== VDAC3, Non-selective voltage-gated ion channel VDAC3 in Macaca mulatta ==

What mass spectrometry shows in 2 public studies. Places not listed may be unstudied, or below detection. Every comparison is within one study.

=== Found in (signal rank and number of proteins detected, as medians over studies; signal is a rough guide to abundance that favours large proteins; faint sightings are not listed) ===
supramarginal gyrus; no. 140 of 6200 (1 study)
hypothalamus; no. 140 of 6100 (1 study)
hippocampus; no. 150 of 5800 (1 study)
superior temporal gyrus; no. 170 of 6000 (1 study)
frontal pole; no. 170 of 6000 (1 study)
skeletal muscle; no. 120 of 2000 (1 study)
heart; no. 160 of 3300 (1 study)
adrenal gland; no. 260 of 7100 (1 study)
kidney; no. 270 of 5900 (1 study)
thymus; no. 320 of 6800 (1 study)
cecum; no. 360 of 6500 (1 study)
stomach; no. 370 of 6600 (1 study)
pituitary gland; no. 390 of 7200 (1 study)
pancreas; no. 350 of 5300 (1 study)
thyroid gland; no. 370 of 5000 (1 study)
skin of back; no. 420 of 5300 (1 study)
spleen; no. 480 of 6400 (1 study)
ileocecum; no. 460 of 5300 (1 study)
carotid artery; no. 420 of 4500 (1 study)
lung; no. 540 of 6200 (1 study)
duodenum; no. 530 of 5900 (1 study)
dorsolateral prefrontal cortex; no. 240 of 1100 (1 study)
ovary; no. 510 of 4400 (1 study)
femoral vein; no. 450 of 3300 (1 study)
aortic arch; no. 550 of 4800 (1 study)
liver; no. 560 of 4900 (1 study)
primary visual cortex; no. 280 of 1200 (1 study)
entorhinal cortex; no. 300 of 1300 (1 study)
uterus; no. 630 of 4800 (1 study)
femoral artery; no. 540 of 3500 (1 study)
fallopian tube; no. 830 of 6400 (1 study)
facial skin; no. 700 of 3400 (1 study)